# ADP/ATP translocase (SLC25A31) in Sus scrofa

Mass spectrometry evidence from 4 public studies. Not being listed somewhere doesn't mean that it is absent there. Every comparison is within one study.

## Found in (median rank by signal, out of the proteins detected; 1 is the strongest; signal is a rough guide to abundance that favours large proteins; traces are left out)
• sperm | no. 71 of 1500 (2 studies, 44 to 98)
• sperm | no. 89 of 1700 (1 study)
• longissimus dorsi muscle | no. 1400 of 5100 (1 study)